**Ser-Glu**

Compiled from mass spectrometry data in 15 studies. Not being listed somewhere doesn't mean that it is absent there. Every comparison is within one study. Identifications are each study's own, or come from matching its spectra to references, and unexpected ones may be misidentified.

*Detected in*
* gastrocnemius muscle (Mus musculus)  3 studies
* small intestine contents (Mus musculus)  2 studies
* liver (Mus musculus)  2 studies
* jejunum lumen (Homo sapiens)  1 study
* intestinal lumen (Homo sapiens)  1 study
* stool (Homo sapiens)  1 study
* A549 cells (Homo sapiens)  1 study
* A549 cells (Homo sapiens with Rickettsia parkeri)  1 study
* IMR-90 cells (Homo sapiens)  1 study
* blood plasma (Mus musculus)  1 study
* cecal contents (Mus musculus)  1 study
* cecal contents (Mus musculus with Eggerthella lenta)  1 study
* large intestine contents (Mus musculus)  1 study
* large intestine contents (Mus musculus with Eggerthella lenta)  1 study
* small intestine contents (Mus musculus with Eggerthella lenta)  1 study
* cultured cells (Porphyromonas gingivalis)  1 study
* liver (Rattus norvegicus)  1 study
* hippocampus (Rattus norvegicus)  1 study

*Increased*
* 11-day hindlimb immobilization vs control — gastrocnemius muscle of 4-month-old male FoxO1,3,4flox/flox mice — 1.5× (n=4)